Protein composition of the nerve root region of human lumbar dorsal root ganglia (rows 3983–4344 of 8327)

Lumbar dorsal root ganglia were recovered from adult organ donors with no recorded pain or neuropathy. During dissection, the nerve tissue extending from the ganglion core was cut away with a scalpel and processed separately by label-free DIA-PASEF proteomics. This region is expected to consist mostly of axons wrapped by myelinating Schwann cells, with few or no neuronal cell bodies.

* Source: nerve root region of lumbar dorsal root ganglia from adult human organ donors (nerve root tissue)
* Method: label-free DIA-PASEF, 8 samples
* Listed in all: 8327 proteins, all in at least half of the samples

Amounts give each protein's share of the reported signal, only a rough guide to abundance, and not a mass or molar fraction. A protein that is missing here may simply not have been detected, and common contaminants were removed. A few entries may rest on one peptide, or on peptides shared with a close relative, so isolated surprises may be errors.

SOGA3: 20 ppm; ZNF207 (BUB3-interacting and GLEBS motif-containing protein ZNF207) [O43670]: 20 ppm; EVL (Ena/VASP-like protein) [Q9UI08]: 20 ppm; PEX14 (Peroxisomal membrane protein PEX14) [O75381]: 20 ppm; PRRC2C (Protein PRRC2C) [Q9Y520]: 20 ppm; PYCARD (Apoptosis-associated speck-like protein containing a CARD) [Q9ULZ3]: 20 ppm; PLXNB1 (Plexin-B1) [O43157]: 20 ppm; NLGN3 (Neuroligin-3) [Q9NZ94]: 20 ppm; MCEE (Methylmalonyl-CoA epimerase, mitochondrial) [Q96PE7]: 20 ppm; UAP1L1 (UDP-N-acetylhexosamine pyrophosphorylase-like protein 1) [Q3KQV9]: 20 ppm; TIMMDC1 (Complex I assembly factor TIMMDC1, mitochondrial) [Q9NPL8]: 20 ppm.
KCTD10 (BTB/POZ domain-containing adapter for CUL3-mediated RhoA degradation protein 3) [Q9H3F6]: 20 ppm; LDHD (Probable D-lactate dehydrogenase, mitochondrial) [Q86WU2]: 20 ppm; UNC119 (Protein unc-119 homolog A) [Q13432]: 20 ppm; KANK1 (KN motif and ankyrin repeat domain-containing protein 1) [Q14678]: 20 ppm; FCHSD1 (F-BAR and double SH3 domains protein 1) [Q86WN1]: 20 ppm; TPPP (Tubulin polymerization-promoting protein) [O94811]: 20 ppm; EMB (Embigin) [Q6PCB8]: 20 ppm; ELMO2 (Engulfment and cell motility protein 2) [Q96JJ3]: 20 ppm; LDAH (Lipid droplet-associated hydrolase) [Q9H6V9]: 20 ppm; ARHGEF40 (Rho guanine nucleotide exchange factor 40) [Q8TER5]: 20 ppm; ATAT1 (Alpha-tubulin N-acetyltransferase 1) [Q5SQI0]: 20 ppm.
RIMS1 (Regulating synaptic membrane exocytosis protein 1) [Q86UR5]: 20 ppm, detected in 7 of 8; WASHC2A (WASH complex subunit 2A) [Q641Q2]: 20 ppm; UBE2D1 (Ubiquitin-conjugating enzyme E2 D1) [P51668]: 20 ppm; BCL6 (B-cell lymphoma 6 protein) [P41182]: 20 ppm; TRAPPC10 (Trafficking protein particle complex subunit 10) [P48553]: 20 ppm; CDKN2AIP (CDKN2A-interacting protein) [Q9NXV6]: 20 ppm; MARK2 (Serine/threonine-protein kinase MARK2) [Q7KZI7]: 20 ppm; CYP51A1 (Lanosterol 14-alpha demethylase) [Q16850]: 20 ppm; CEACAM20 (Cell adhesion molecule CEACAM20) [Q6UY09]: 20 ppm, detected in 6 of 8; PSMG1 (Proteasome assembly chaperone 1) [O95456]: 20 ppm; PDZD11 (PDZ domain-containing protein 11) [Q5EBL8]: 20 ppm.
MICAL3 ([F-actin]-monooxygenase MICAL3) [Q7RTP6]: 20 ppm; AGPAT5 (1-acyl-sn-glycerol-3-phosphate acyltransferase epsilon) [Q9NUQ2]: 20 ppm; ANKMY2 (Ankyrin repeat and MYND domain-containing protein 2) [Q8IV38]: 20 ppm; MMP9 (Matrix metalloproteinase-9) [P14780]: 20 ppm; SCPEP1 (Retinoid-inducible serine carboxypeptidase) [Q9HB40]: 20 ppm; AHR (Aryl hydrocarbon receptor) [P35869]: 20 ppm; EMC8 (ER membrane protein complex subunit 8) [O43402]: 20 ppm; ADIPOQ (Adiponectin) [Q15848]: 20 ppm; INPPL1 (Phosphatidylinositol 3,4,5-trisphosphate 5-phosphatase 2) [O15357]: 20 ppm; NUP37 (Nucleoporin Nup37) [Q8NFH4]: 20 ppm; PTEN (Phosphatidylinositol 3,4,5-trisphosphate 3-phosphatase and dual-specificity protein phosphatase PTEN) [P60484]: 20 ppm.
CRPPA (D-ribitol-5-phosphate cytidylyltransferase) [A4D126]: 20 ppm; FREM2 (FRAS1-related extracellular matrix protein 2) [Q5SZK8]: 20 ppm, detected in 6 of 8; NEDD4L (E3 ubiquitin-protein ligase NEDD4-like) [Q96PU5]: 20 ppm; USP12 (Ubiquitin carboxyl-terminal hydrolase 12) [O75317]: 20 ppm; HBS1L (HBS1-like protein) [Q9Y450]: 20 ppm; SDHC (Succinate dehydrogenase cytochrome b560 subunit, mitochondrial) [Q99643]: 20 ppm; BMP7 (Bone morphogenetic protein 7) [P18075]: 20 ppm, detected in 5 of 8; NCKIPSD (NCK-interacting protein with SH3 domain) [Q9NZQ3]: 20 ppm; POLDIP2 (Polymerase delta-interacting protein 2) [Q9Y2S7]: 20 ppm; LSG1 (Large subunit GTPase 1 homolog) [Q9H089]: 20 ppm; MYORG (Myogenesis-regulating glycosidase) [Q6NSJ0]: 20 ppm, detected in 4 of 8.
GOLGA3 (Golgin subfamily A member 3) [Q08378]: 20 ppm; WDR13 (WD repeat-containing protein 13) [Q9H1Z4]: 20 ppm; SLC29A1 (Equilibrative nucleoside transporter 1) [Q99808]: 20 ppm; CHD3 (Chromodomain-helicase-DNA-binding protein 3) [Q12873]: 20 ppm; EXOSC8 (Exosome complex component RRP43) [Q96B26]: 20 ppm; AGO2 (Protein argonaute-2) [Q9UKV8]: 20 ppm; PIK3C3 (Phosphatidylinositol 3-kinase catalytic subunit type 3) [Q8NEB9]: 20 ppm; THSD7A (Thrombospondin type-1 domain-containing protein 7A) [Q9UPZ6]: 20 ppm; PEX11B (Peroxisomal membrane protein 11B) [O96011]: 20 ppm; DDX60 (Probable ATP-dependent RNA helicase DDX60) [Q8IY21]: 20 ppm; CCDC127 (Coiled-coil domain-containing protein 127) [Q96BQ5]: 20 ppm.
SDF4 (45 kDa calcium-binding protein) [Q9BRK5]: 20 ppm; KIAA0513 (Uncharacterized protein KIAA0513) [O60268]: 20 ppm; RAB2B (Ras-related protein Rab-2B) [Q8WUD1]: 20 ppm; TBC1D13 (TBC1 domain family member 13) [Q9NVG8]: 20 ppm; TOMM20 (Mitochondrial import receptor subunit TOM20 homolog) [Q15388]: 20 ppm; MPG (DNA-3-methyladenine glycosylase) [P29372]: 20 ppm; EGLN1 (Egl nine homolog 1) [Q9GZT9]: 20 ppm; RAB3IL1 (Guanine nucleotide exchange factor for Rab-3A) [Q8TBN0]: 20 ppm; CLUH (Clustered mitochondria protein homolog) [O75153]: 20 ppm; RBM12B (RNA-binding protein 12B) [Q8IXT5]: 20 ppm; STARD13 (StAR-related lipid transfer protein 13) [Q9Y3M8]: 20 ppm.
MFF (Mitochondrial fission factor) [Q9GZY8]: 20 ppm; MCM6 (DNA replication licensing factor MCM6) [Q14566]: 20 ppm; COMMD5 (COMM domain-containing protein 5) [Q9GZQ3]: 20 ppm; CGNL1 (Cingulin-like protein 1) [Q0VF96]: 20 ppm; WDR47 (WD repeat-containing protein 47) [O94967]: 20 ppm; AGAP3 (Arf-GAP with GTPase, ANK repeat and PH domain-containing protein 3) [Q96P47]: 20 ppm; LARP7 (La-related protein 7) [Q4G0J3]: 20 ppm; FILIP1 (Filamin-A-interacting protein 1) [Q7Z7B0]: 20 ppm; PKHD1L1 (Fibrocystin-L) [Q86WI1]: 20 ppm, detected in 6 of 8; TMEM70 (Transmembrane protein 70, mitochondrial) [Q9BUB7]: 20 ppm; SIN3A (Paired amphipathic helix protein Sin3a) [Q96ST3]: 20 ppm.
MRPL39 (Large ribosomal subunit protein mL39) [Q9NYK5]: 20 ppm; SMAD4 (Mothers against decapentaplegic homolog 4) [Q13485]: 20 ppm; TIMM21 (Mitochondrial import inner membrane translocase subunit Tim21) [Q9BVV7]: 20 ppm; GTF2A2 (Transcription initiation factor IIA subunit 2) [P52657]: 20 ppm; CYTH3 (Cytohesin-3) [O43739]: 20 ppm; ARFGAP2 (ADP-ribosylation factor GTPase-activating protein 2) [Q8N6H7]: 20 ppm; CCDC47 (PAT complex subunit CCDC47) [Q96A33]: 20 ppm; FNDC1 (Fibronectin type III domain-containing protein 1) [Q4ZHG4]: 20 ppm; CEP350 (Centrosome-associated protein 350) [Q5VT06]: 20 ppm; PPIP5K1 (Inositol hexakisphosphate and diphosphoinositol-pentakisphosphate kinase 1) [Q6PFW1]: 20 ppm; PRRC2A (Protein PRRC2A) [P48634]: 20 ppm.
FIBP (Acidic fibroblast growth factor intracellular-binding protein) [O43427]: 20 ppm; SUPT6H (Transcription elongation factor SPT6) [Q7KZ85]: 20 ppm; CNPY4 (Protein canopy homolog 4) [Q8N129]: 20 ppm; COQ9 (Ubiquinone biosynthesis protein COQ9, mitochondrial) [O75208]: 20 ppm; FAM120B (Constitutive coactivator of peroxisome proliferator-activated receptor gamma) [Q96EK7]: 20 ppm; TMCO1 (Calcium load-activated calcium channel) [Q9UM00]: 20 ppm; GPCPD1 (Glycerophosphocholine phosphodiesterase GPCPD1) [Q9NPB8]: 20 ppm; BRSK2 (Serine/threonine-protein kinase BRSK2) [Q8IWQ3]: 20 ppm; DHX36 (ATP-dependent DNA/RNA helicase DHX36) [Q9H2U1]: 20 ppm; UBL4A (Ubiquitin-like protein 4A) [P11441]: 20 ppm; ACACA (Acetyl-CoA carboxylase 1) [Q13085]: 19 ppm.
TRPM7 (Transient receptor potential cation channel subfamily M member 7) [Q96QT4]: 19 ppm; MACROD1 (ADP-ribose glycohydrolase MACROD1) [Q9BQ69]: 19 ppm; RBMS1 (RNA-binding motif, single-stranded-interacting protein 1) [P29558]: 19 ppm; DHODH (Dihydroorotate dehydrogenase (quinone), mitochondrial) [Q02127]: 19 ppm; BRCC3 (Lys-63-specific deubiquitinase BRCC36) [P46736]: 19 ppm; PPP3CC (Serine/threonine-protein phosphatase 2B catalytic subunit gamma isoform) [P48454]: 19 ppm; CCDC25 (Coiled-coil domain-containing protein 25) [Q86WR0]: 19 ppm; DGKA (Diacylglycerol kinase alpha) [P23743]: 19 ppm; SESTD1 (SEC14 domain and spectrin repeat-containing protein 1) [Q86VW0]: 19 ppm; NTN4 (Netrin-4) [Q9HB63]: 19 ppm; TXLNA (Alpha-taxilin) [P40222]: 19 ppm.
DENND10 (DENN domain-containing protein 10) [Q8TCE6]: 19 ppm; CRYBG3 (Very large A-kinase anchor protein) [Q68DQ2]: 19 ppm; VPS13A (Intermembrane lipid transfer protein VPS13A) [Q96RL7]: 19 ppm; AKAP8 (A-kinase anchor protein 8) [O43823]: 19 ppm; FYTTD1 (UAP56-interacting factor) [Q96QD9]: 19 ppm; PIP4P1 (Type 1 phosphatidylinositol 4,5-bisphosphate 4-phosphatase) [Q86T03]: 19 ppm; FITM2 (Acyl-coenzyme A diphosphatase FITM2) [Q8N6M3]: 19 ppm; DCTN6 (Dynactin subunit 6) [O00399]: 19 ppm; COG4 (Conserved oligomeric Golgi complex subunit 4) [Q9H9E3]: 19 ppm; OCRL (Inositol polyphosphate 5-phosphatase OCRL) [Q01968]: 19 ppm; SEC63 (Translocation protein SEC63 homolog) [Q9UGP8]: 19 ppm.
PPP4C (Serine/threonine-protein phosphatase 4 catalytic subunit) [P60510]: 19 ppm; COQ7 (NADPH-dependent 3-demethoxyubiquinone 3-hydroxylase, mitochondrial) [Q99807]: 19 ppm; CRBN (Protein cereblon) [Q96SW2]: 19 ppm; HLA-DRB1 (HLA class II histocompatibility antigen, DRB1 beta chain) [P01911]: 19 ppm; MFAP1 (Microfibrillar-associated protein 1) [P55081]: 19 ppm; RMC1 (Regulator of MON1-CCZ1 complex) [Q96DM3]: 19 ppm; RNF214 (RING finger protein 214) [Q8ND24]: 19 ppm; CFAP20 (Cilia- and flagella-associated protein 20) [Q9Y6A4]: 19 ppm; SPTBN5 (Spectrin beta chain, non-erythrocytic 5) [Q9NRC6]: 19 ppm; GPT2 (Alanine aminotransferase 2) [Q8TD30]: 19 ppm; RBM17 (Splicing factor 45) [Q96I25]: 19 ppm.
RTL8C: 19 ppm; DIS3 (Exosome complex exonuclease RRP44) [Q9Y2L1]: 19 ppm; UBE2R2 (Ubiquitin-conjugating enzyme E2 R2) [Q712K3]: 19 ppm; CPNE5 (Copine-5) [Q9HCH3]: 19 ppm; LZTS2 (Leucine zipper putative tumor suppressor 2) [Q9BRK4]: 19 ppm, detected in 7 of 8; POLR1F (DNA-directed RNA polymerase I subunit RPA43) [Q3B726]: 19 ppm; CPEB2 (Cytoplasmic polyadenylation element-binding protein 2) [Q7Z5Q1]: 19 ppm; MRPS31 (Small ribosomal subunit protein mS31) [Q92665]: 19 ppm; SYNE1 (Nesprin-1) [Q8NF91]: 19 ppm; DPH5 (Diphthine methyl ester synthase) [Q9H2P9]: 19 ppm; DHX30 (ATP-dependent RNA helicase DHX30) [Q7L2E3]: 19 ppm.
KYAT1 (Kynurenine--oxoglutarate transaminase 1) [Q16773]: 19 ppm; RAB22A (Ras-related protein Rab-22A) [Q9UL26]: 19 ppm; BRD3 (Bromodomain-containing protein 3) [Q15059]: 19 ppm; PFKFB3 (6-phosphofructo-2-kinase/fructose-2,6-bisphosphatase 3) [Q16875]: 19 ppm; DYNC2H1 (Cytoplasmic dynein 2 heavy chain 1) [Q8NCM8]: 19 ppm; IGHV3-35 (Probable non-functional immunoglobulin heavy variable 3-35) [A0A0C4DH35]: 19 ppm; APBB1IP (Amyloid beta A4 precursor protein-binding family B member 1-interacting protein) [Q7Z5R6]: 19 ppm; PQBP1 (Polyglutamine-binding protein 1) [O60828]: 19 ppm; CHST14 (Carbohydrate sulfotransferase 14) [Q8NCH0]: 19 ppm; PPP6R1 (Serine/threonine-protein phosphatase 6 regulatory subunit 1) [Q9UPN7]: 19 ppm; VPS37A (Vacuolar protein sorting-associated protein 37A) [Q8NEZ2]: 19 ppm.
AGPAT3 (1-acyl-sn-glycerol-3-phosphate acyltransferase gamma) [Q9NRZ7]: 19 ppm; EXOSC2 (Exosome complex component RRP4) [Q13868]: 19 ppm; IGHV5-10-1 (Immunoglobulin heavy variable 5-10-1) [A0A0J9YXX1]: 19 ppm; SOWAHC (Ankyrin repeat domain-containing protein SOWAHC) [Q53LP3]: 19 ppm; PKN2 (Serine/threonine-protein kinase N2) [Q16513]: 19 ppm; GIPC1 (PDZ domain-containing protein GIPC1) [O14908]: 19 ppm; STON1 (Stonin-1) [Q9Y6Q2]: 19 ppm; EXOSC9 (Exosome complex component RRP45) [Q06265]: 19 ppm; SPNS1 (Protein spinster homolog 1) [Q9H2V7]: 19 ppm; CD82 (CD82 antigen) [P27701]: 19 ppm; MTX3 (Metaxin-3) [Q5HYI7]: 19 ppm.
MTHFR (Methylenetetrahydrofolate reductase (NADPH)) [P42898]: 19 ppm; DCK (Deoxycytidine kinase) [P27707]: 19 ppm; PDK2 ([Pyruvate dehydrogenase (acetyl-transferring)] kinase isozyme 2, mitochondrial) [Q15119]: 19 ppm; PCDH1 (Protocadherin-1) [Q08174]: 19 ppm; RYR2 (Ryanodine receptor 2) [Q92736]: 19 ppm; IL16 (Pro-interleukin-16) [Q14005]: 19 ppm; ITCH (E3 ubiquitin-protein ligase Itchy homolog) [Q96J02]: 19 ppm; MRPL54 (Large ribosomal subunit protein mL54) [Q6P161]: 19 ppm; CHUK (Inhibitor of nuclear factor kappa-B kinase subunit alpha) [O15111]: 19 ppm; RHBDF2 (Inactive rhomboid protein 2) [Q6PJF5]: 19 ppm; DCTD (Deoxycytidylate deaminase) [P32321]: 19 ppm.
FEN1 (Flap endonuclease 1) [P39748]: 19 ppm; SORCS2 (VPS10 domain-containing receptor SorCS2) [Q96PQ0]: 19 ppm; DSP (Desmoplakin) [P15924]: 19 ppm; PYCR3 (Pyrroline-5-carboxylate reductase 3) [Q53H96]: 19 ppm; HBG2 (Hemoglobin subunit gamma-2) [P69892]: 19 ppm, detected in 7 of 8; AIMP2 (Aminoacyl tRNA synthase complex-interacting multifunctional protein 2) [Q13155]: 19 ppm; CASKIN2 (Caskin-2) [Q8WXE0]: 19 ppm; LDLR (Low-density lipoprotein receptor) [P01130]: 19 ppm; GIGYF2 (GRB10-interacting GYF protein 2) [Q6Y7W6]: 19 ppm; FPR1 (fMet-Leu-Phe receptor) [P21462]: 19 ppm; ZNRF2 (E3 ubiquitin-protein ligase ZNRF2) [Q8NHG8]: 19 ppm.
DARS2 (Aspartate--tRNA ligase, mitochondrial) [Q6PI48]: 19 ppm; GSTZ1 (Maleylacetoacetate isomerase) [O43708]: 19 ppm; PLRG1 (Pleiotropic regulator 1) [O43660]: 19 ppm; PSMG2 (Proteasome assembly chaperone 2) [Q969U7]: 19 ppm; CLMN (Calmin) [Q96JQ2]: 19 ppm; ECM2 (Extracellular matrix protein 2) [O94769]: 19 ppm; PPIP5K2 (Inositol hexakisphosphate and diphosphoinositol-pentakisphosphate kinase 2) [O43314]: 19 ppm; AGPAT2 (1-acyl-sn-glycerol-3-phosphate acyltransferase beta) [O15120]: 19 ppm, detected in 7 of 8; PDK3 ([Pyruvate dehydrogenase (acetyl-transferring)] kinase isozyme 3, mitochondrial) [Q15120]: 19 ppm; SEPSECS (O-phosphoseryl-tRNA(Sec) selenium transferase) [Q9HD40]: 19 ppm; SCYL2 (SCY1-like protein 2) [Q6P3W7]: 19 ppm.
NUAK1 (NUAK family SNF1-like kinase 1) [O60285]: 19 ppm; TAF15 (TATA-binding protein-associated factor 2N) [Q92804]: 19 ppm; MFSD6 (Major facilitator superfamily domain-containing protein 6) [Q6ZSS7]: 19 ppm; DCAF8 (DDB1- and CUL4-associated factor 8) [Q5TAQ9]: 19 ppm; CA14 (Carbonic anhydrase 14) [Q9ULX7]: 19 ppm; TRIM36 (E3 ubiquitin-protein ligase TRIM36) [Q9NQ86]: 19 ppm; MRPL44 (Large ribosomal subunit protein mL44) [Q9H9J2]: 19 ppm; CORO2A (Coronin-2A) [Q92828]: 19 ppm; HDHD5 (Haloacid dehalogenase-like hydrolase domain-containing 5) [Q9BXW7]: 19 ppm; RPTOR (Regulatory-associated protein of mTOR) [Q8N122]: 19 ppm; TRAPPC1 (Trafficking protein particle complex subunit 1) [Q9Y5R8]: 19 ppm.
TM9SF3 (Transmembrane 9 superfamily member 3) [Q9HD45]: 19 ppm; MCMBP (Mini-chromosome maintenance complex-binding protein) [Q9BTE3]: 19 ppm; DIAPH2 (Protein diaphanous homolog 2) [O60879]: 19 ppm; MERTK (Tyrosine-protein kinase Mer) [Q12866]: 19 ppm; SCARF2 (Scavenger receptor class F member 2) [Q96GP6]: 19 ppm; HMGB3 (High mobility group protein B3) [O15347]: 19 ppm; FCHO2 (F-BAR domain only protein 2) [Q0JRZ9]: 19 ppm; PRKACB (cAMP-dependent protein kinase catalytic subunit beta) [P22694]: 19 ppm; UBA7 (Ubiquitin-like modifier-activating enzyme 7) [P41226]: 19 ppm; NEO1 (Neogenin) [Q92859]: 19 ppm; BUD31 (Protein BUD31 homolog) [P41223]: 19 ppm.
LEMD3 (Inner nuclear membrane protein Man1) [Q9Y2U8]: 19 ppm; CBL (E3 ubiquitin-protein ligase CBL) [P22681]: 19 ppm; PRKAR2B (cAMP-dependent protein kinase type II-beta regulatory subunit) [P31323]: 19 ppm; NT5DC2 (5'-nucleotidase domain-containing protein 2) [Q9H857]: 19 ppm; CACHD1 (VWFA and cache domain-containing protein 1) [Q5VU97]: 19 ppm; STX6 (Syntaxin-6) [O43752]: 19 ppm; TACO1 (Translational activator of cytochrome c oxidase 1) [Q9BSH4]: 19 ppm; INTS1 (Integrator complex subunit 1) [Q8N201]: 18 ppm; CSTF2 (Cleavage stimulation factor subunit 2) [P33240]: 18 ppm; TM9SF1 (Transmembrane 9 superfamily member 1) [O15321]: 18 ppm; NUP35 (Nucleoporin NUP35) [Q8NFH5]: 18 ppm.
DMAC2L (ATP synthase subunit s, mitochondrial) [Q99766]: 18 ppm; ODR4 (Protein odr-4 homolog) [Q5SWX8]: 18 ppm; CHTOP (Chromatin target of PRMT1 protein) [Q9Y3Y2]: 18 ppm; RAPH1 (Ras-associated and pleckstrin homology domains-containing protein 1) [Q70E73]: 18 ppm; DOCK10 (Dedicator of cytokinesis protein 10) [Q96BY6]: 18 ppm; NUDT18 (8-oxo-dGDP phosphatase NUDT18) [Q6ZVK8]: 18 ppm; SLC25A46 (Mitochondrial outer membrane protein SLC25A46) [Q96AG3]: 18 ppm; VPS41 (Vacuolar protein sorting-associated protein 41 homolog) [P49754]: 18 ppm; CLNS1A (Methylosome subunit pICln) [P54105]: 18 ppm; CAND2 (Cullin-associated NEDD8-dissociated protein 2) [O75155]: 18 ppm; CDC73 (Parafibromin) [Q6P1J9]: 18 ppm.
ACSL5 (Long-chain-fatty-acid--CoA ligase 5) [Q9ULC5]: 18 ppm; DHTKD1 (2-oxoadipate dehydrogenase complex component E1) [Q96HY7]: 18 ppm; GEMIN5 (Gem-associated protein 5) [Q8TEQ6]: 18 ppm; FAM180B (Protein FAM180B) [Q6P0A1]: 18 ppm, detected in 6 of 8; CTHRC1 (Collagen triple helix repeat-containing protein 1) [Q96CG8]: 18 ppm; GAK (Cyclin-G-associated kinase) [O14976]: 18 ppm; ANKHD1 (Ankyrin repeat and KH domain-containing protein 1) [Q8IWZ3]: 18 ppm; LYAR (Cell growth-regulating nucleolar protein) [Q9NX58]: 18 ppm; GNL3 (Guanine nucleotide-binding protein-like 3) [Q9BVP2]: 18 ppm; RPIA (Ribose-5-phosphate isomerase) [P49247]: 18 ppm; GJA1 (Gap junction alpha-1 protein) [P17302]: 18 ppm.
NUDT19 (Acyl-coenzyme A diphosphatase NUDT19) [A8MXV4]: 18 ppm; RPS4Y1 (Small ribosomal subunit protein eS4, Y isoform 1) [P22090]: 18 ppm, detected in 4 of 8; LIG3 (DNA ligase 3) [P49916]: 18 ppm; RASAL1 (RasGAP-activating-like protein 1) [O95294]: 18 ppm; IGLV7-46 (Immunoglobulin lambda variable 7-46) [A0A075B6I9]: 18 ppm, detected in 7 of 8; B3GAT3 (Galactosylgalactosylxylosylprotein 3-beta-glucuronosyltransferase 3) [O94766]: 18 ppm; PISD (Phosphatidylserine decarboxylase proenzyme, mitochondrial) [Q9UG56]: 18 ppm; UBE2G2 (Ubiquitin-conjugating enzyme E2 G2) [P60604]: 18 ppm; GDE1 (Glycerophosphodiester phosphodiesterase 1) [Q9NZC3]: 18 ppm; CPSF2 (Cleavage and polyadenylation specificity factor subunit 2) [Q9P2I0]: 18 ppm; F11 (Coagulation factor XI) [P03951]: 18 ppm.
BTN3A3 (Butyrophilin subfamily 3 member A3) [O00478]: 18 ppm; VWA8 (von Willebrand factor A domain-containing protein 8) [A3KMH1]: 18 ppm; MAP4K2 (Mitogen-activated protein kinase kinase kinase kinase 2) [Q12851]: 18 ppm; REPS2 (RalBP1-associated Eps domain-containing protein 2) [Q8NFH8]: 18 ppm; RPS6KA5 (Ribosomal protein S6 kinase alpha-5) [O75582]: 18 ppm; NUP210 (Nuclear pore membrane glycoprotein 210) [Q8TEM1]: 18 ppm; HDAC11 (Histone deacetylase 11) [Q96DB2]: 18 ppm; PTK7 (Inactive tyrosine-protein kinase 7) [Q13308]: 18 ppm; MRPL24 (Large ribosomal subunit protein uL24m) [Q96A35]: 18 ppm; NDP (Norrin) [Q00604]: 18 ppm; RRP1 (Ribosomal RNA processing protein 1 homolog A) [P56182]: 18 ppm.
TARS2 (Threonine--tRNA ligase, mitochondrial) [Q9BW92]: 18 ppm; JAK2 (Tyrosine-protein kinase JAK2) [O60674]: 18 ppm; IL1RAP (Interleukin-1 receptor accessory protein) [Q9NPH3]: 18 ppm; ADARB1 (Double-stranded RNA-specific editase 1) [P78563]: 18 ppm; LIN7B (Protein lin-7 homolog B) [Q9HAP6]: 18 ppm; C12orf29: 18 ppm; STAG1 (Cohesin subunit SA-1) [Q8WVM7]: 18 ppm; BPHL (Serine hydrolase BPHL) [Q86WA6]: 18 ppm; ARHGAP39 (Rho GTPase-activating protein 39) [Q9C0H5]: 18 ppm; METAP1 (Methionine aminopeptidase 1) [P53582]: 18 ppm; LAS1L (Ribosomal biogenesis protein LAS1L) [Q9Y4W2]: 18 ppm.
TMEM165 (Putative divalent cation/proton antiporter TMEM165) [Q9HC07]: 18 ppm; MAIP1 (m-AAA protease-interacting protein 1, mitochondrial) [Q8WWC4]: 18 ppm; UBAC1 (Ubiquitin-associated domain-containing protein 1) [Q9BSL1]: 18 ppm; CCNK (Cyclin-K) [O75909]: 18 ppm; GABPA (GA-binding protein alpha chain) [Q06546]: 18 ppm; MRPS15 (Small ribosomal subunit protein uS15m) [P82914]: 18 ppm; NUDT16L1 (Tudor-interacting repair regulator protein) [Q9BRJ7]: 18 ppm; FOCAD (Focadhesin) [Q5VW36]: 18 ppm; TATDN1 (Deoxyribonuclease TATDN1) [Q6P1N9]: 18 ppm; HMCN1 (Hemicentin-1) [Q96RW7]: 18 ppm, detected in 7 of 8; USP4 (Ubiquitin carboxyl-terminal hydrolase 4) [Q13107]: 18 ppm.
ADAM23 (Disintegrin and metalloproteinase domain-containing protein 23) [O75077]: 18 ppm; TM4SF1 (Transmembrane 4 L6 family member 1) [P30408]: 18 ppm; NUP88 (Nuclear pore complex protein Nup88) [Q99567]: 18 ppm; MTRES1 (Mitochondrial transcription rescue factor 1) [Q9P0P8]: 18 ppm; RNASET2 (Ribonuclease T2) [O00584]: 18 ppm; CMTR1 (Cap-specific mRNA (nucleoside-2'-O-)-methyltransferase 1) [Q8N1G2]: 18 ppm; LIPE (Hormone-sensitive lipase) [Q05469]: 18 ppm; ERAP2 (Endoplasmic reticulum aminopeptidase 2) [Q6P179]: 18 ppm, detected in 6 of 8; RFK (Riboflavin kinase) [Q969G6]: 18 ppm; THOC2 (THO complex subunit 2) [Q8NI27]: 18 ppm; PRKD1 (Serine/threonine-protein kinase D1) [Q15139]: 18 ppm.
LRCH4 (Leucine-rich repeat and calponin homology domain-containing protein 4) [O75427]: 18 ppm; PPP1R1C (Protein phosphatase 1 regulatory subunit 1C) [Q8WVI7]: 18 ppm; MVB12B (Multivesicular body subunit 12B) [Q9H7P6]: 18 ppm; SAR1B (Small COPII coat GTPase SAR1B) [Q9Y6B6]: 18 ppm; HMBS (Porphobilinogen deaminase) [P08397]: 18 ppm; PRG4 (Proteoglycan 4) [Q92954]: 18 ppm; AIFM2 (Ferroptosis suppressor protein 1) [Q9BRQ8]: 18 ppm; RNF170 (E3 ubiquitin-protein ligase RNF170) [Q96K19]: 18 ppm; DDI2 (Protein DDI1 homolog 2) [Q5TDH0]: 18 ppm; DDB2 (DNA damage-binding protein 2) [Q92466]: 18 ppm; PLCD3 (1-phosphatidylinositol 4,5-bisphosphate phosphodiesterase delta-3) [Q8N3E9]: 18 ppm.
VPS33B (Vacuolar protein sorting-associated protein 33B) [Q9H267]: 18 ppm; FTO (Alpha-ketoglutarate-dependent dioxygenase FTO) [Q9C0B1]: 18 ppm; LSM14A (Protein LSM14 homolog A) [Q8ND56]: 18 ppm; PTPN9 (Tyrosine-protein phosphatase non-receptor type 9) [P43378]: 18 ppm; PYM1 (Partner of Y14 and mago) [Q9BRP8]: 18 ppm; HDDC2 (5'-deoxynucleotidase HDDC2) [Q7Z4H3]: 18 ppm; MRPL47 (Large ribosomal subunit protein uL29m) [Q9HD33]: 18 ppm; VAV1 (Proto-oncogene vav) [P15498]: 18 ppm; CRELD1 (Protein disulfide isomerase CRELD1) [Q96HD1]: 18 ppm; SYK (Tyrosine-protein kinase SYK) [P43405]: 18 ppm; MANF (Mesencephalic astrocyte-derived neurotrophic factor) [P55145]: 18 ppm.
SVIL (Supervillin) [O95425]: 18 ppm; TCIRG1 (V-type proton ATPase 116 kDa subunit a 3) [Q13488]: 18 ppm; CSTF1 (Cleavage stimulation factor subunit 1) [Q05048]: 18 ppm; TTL (Tubulin--tyrosine ligase) [Q8NG68]: 18 ppm; LRRFIP1 (Leucine-rich repeat flightless-interacting protein 1) [Q32MZ4]: 18 ppm; MXD3 (Max dimerization protein 3) [Q9BW11]: 18 ppm, detected in 7 of 8; TMC6 (Transmembrane channel-like protein 6) [Q7Z403]: 18 ppm; ZZEF1 (Zinc finger ZZ-type and EF-hand domain-containing protein 1) [O43149]: 18 ppm; WDR11 (WD repeat-containing protein 11) [Q9BZH6]: 18 ppm; RHOBTB3 (Rho-related BTB domain-containing protein 3) [O94955]: 18 ppm; APOM (Apolipoprotein M) [O95445]: 18 ppm.
DNAJC9 (DnaJ homolog subfamily C member 9) [Q8WXX5]: 18 ppm; IVNS1ABP (Influenza virus NS1A-binding protein) [Q9Y6Y0]: 18 ppm; AP3B2 (AP-3 complex subunit beta-2) [Q13367]: 18 ppm; PABPN1 (Polyadenylate-binding protein 2) [Q86U42]: 18 ppm; HIF1AN (Hypoxia-inducible factor 1-alpha inhibitor) [Q9NWT6]: 18 ppm; CRISPLD2 (Cysteine-rich secretory protein LCCL domain-containing 2) [Q9H0B8]: 18 ppm; REEP3 (Receptor expression-enhancing protein 3) [Q6NUK4]: 18 ppm; CFHR5 (Complement factor H-related protein 5) [Q9BXR6]: 18 ppm, detected in 7 of 8; GFRA3 (GDNF family receptor alpha-3) [O60609]: 18 ppm; BORCS5 (BLOC-1-related complex subunit 5) [Q969J3]: 18 ppm.